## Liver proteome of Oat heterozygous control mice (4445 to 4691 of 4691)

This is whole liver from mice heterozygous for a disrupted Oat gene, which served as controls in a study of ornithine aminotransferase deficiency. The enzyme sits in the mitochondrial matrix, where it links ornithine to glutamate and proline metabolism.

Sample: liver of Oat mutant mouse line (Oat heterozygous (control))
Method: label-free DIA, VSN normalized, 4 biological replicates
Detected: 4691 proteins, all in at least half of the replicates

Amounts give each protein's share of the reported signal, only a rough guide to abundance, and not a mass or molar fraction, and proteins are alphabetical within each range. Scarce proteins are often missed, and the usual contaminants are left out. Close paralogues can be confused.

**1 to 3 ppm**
Abcc9
Acsl3
Ago1
Agpat5
Aktip
Alg9
Anapc2
Ankrd13a
Aplp2
Arhgap4
Arhgap45
Arhgef2
Arhgef5
Armc6
Ascc2
Bcl7a
Brd3
Brd4
Bst2
C1qc
C1ra
C1rb
Calcrl
Camk2g
Cbl
Ccdc127
Cdc42bpg
Cdh13
Cdk9
Cept1
Cfap20
Chm
Chpf2
Cic
Cnn2
Cox11
Ctr9
Cyp2j6
Dab2ip
Dennd4a
Depdc7
Dnajc21
Dnmbp
Dock2
Dock7
Dock8
Dst
Edem3
Ehbp1l1
Ehd2
Eif2d
Enpp3
Epg5
Epha2
Epm2aip1
Erbin
Exoc3l4
Exoc6b
Fam20a
Fam98c
Fetub
Flvcr2
Fmnl1
Fnbp1l
Fryl
Gins4
Glb1l
Glce
Gmpr2
Gprc5c
Gtf2e1
Gys1
Habp4
Hapln1
Hebp2
Hectd3
Herc2
Hgh1
Higd1a
Hspa2
Idua
Ifrd2
Irgm2
Itga3
Kat7
Kat8
Lifr
Lipt2
Lnpep
Lpcat2
Lrsam1
Lum
Mad1l1
Maged1
Maged2
Man1b1
Map1b
Marchf6
Masp1
Mdc1
Mdn1
Mettl16
Mlh1
Mlkl
Mrpl32
Msr1
Mtpap
Myo7a
N4bp1
Naa20
Naa40
Nars2
Ncf2
Ncoa3
Ncor1
Ndc1
Nherf2
Nol11
Nol6
Nop16
Nsrp1
Nup43
Otud7b
Pak4
Pawr
Pcif1
Pde4dip
Pdzd8
Phf3
Pip5k1a
Plxna2
Pola1
Pom121
Ppm1k
Ppp1r2
Ppp1r3g
Ppp1r8
Ppp2r5e
Prim2
Prkag2
Prmt9
Prom1
Prp4k
Psmd10
Ptpn3
Pum3
Q80X32, UPF0461 protein C5orf24 homolog
Q8BGC1, UPF0489 protein C5orf22 homolog
Q8R3Y5, Uncharacterized protein C19orf47 homolog
R3hcc1
Rab11fip2
Ralgapa2
Rasgrp2
Rbm33
Rbm5
Rbm7
Reln
Rif1
Ripk3
Rpia
Rtf1
S100a16
Saal1
Scap
Selenon
Setd1a
Sike1
Skt
Slc23a2
Slc27a1
Slc2a8
Slc35e2a
Slc38a7
Slc7a6os
Slfn5
Slx9
Smarcd1
Smg1
Smndc1
Snx17
Spata13
Spats2
Specc1l
Ssu72
Stag2
Stam
Stard4
Strn3
Stx16
Synj1
Taf4
Taok1
Tarbp2
Tbk1
Tdp2
Tdrp
Tesk2
Tex2
Tgfbi
Tgoln1
Thoc7
Timeless
Tmem41b
Tnfaip8
Tom1l2
Trim2
Triobp
Trip6
Trmt61a
Trpv2
Tut1
Txlng
Ube2v1
Ubqln4
Uevld
Uhrf1bp1
Uqcc3
Utp20
Vezt
Wapl
Wdfy3
Wdfy4
Wdr26
Wdr44
Wiz
Xrn1
Ylpm1
Zdhhc5
Zfyve26
Zyg11b

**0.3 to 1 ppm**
Ap4b1
Arhgap25
B3gat3
Cobl
Grb14
Hnf1a
Nr2f2
Pacs1
Postn
Ppif
Rab3d
Selenoi
Tbce
Thnsl1
Trim24
Uba3
Vps33a